== Elongation factor Ts, chloroplastic (tsf), Phaeodactylum tricornutum ==

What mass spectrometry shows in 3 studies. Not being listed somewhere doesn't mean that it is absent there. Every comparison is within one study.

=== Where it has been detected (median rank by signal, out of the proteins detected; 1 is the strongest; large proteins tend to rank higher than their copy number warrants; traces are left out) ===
* cultured cells (Phaeodactylum tricornutum with Rhodophyticola sp.)	#150 of 4600 (1 study)
* cultured cells	#150 of 3800 (3 studies, 110 to 310)
* cultured cells (Phaeodactylum tricornutum with Marinobacter sp.)	#180 of 4300 (1 study)